# Plasmodium falciparum PF3D7_1307400, Uncharacterized protein

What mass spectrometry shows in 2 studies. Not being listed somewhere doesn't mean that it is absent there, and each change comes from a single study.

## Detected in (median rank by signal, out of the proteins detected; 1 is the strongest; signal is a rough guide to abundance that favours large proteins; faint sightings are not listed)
stage V gametocytes | rank 1100 of 2300 (1 study)
cultured cells | rank 2000 of 4200 (1 study)

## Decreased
GID2 knockout vs wild type — Plasmodium falciparum parasites in cultured human red blood cells, whole cell lysate — 7-fold (n=5)
DPL deletion vs wild type, day 6 — Plasmodium falciparum IGP2 gametocytes in cultured human red blood cells — 8.8-fold (n=4)
DPL deletion vs wild type, day 9 — Plasmodium falciparum IGP2 gametocytes in cultured human red blood cells — 8.7-fold (n=4)
DPL deletion vs wild type, day 12 — Plasmodium falciparum IGP2 gametocytes in cultured human red blood cells — 13-fold (n=4)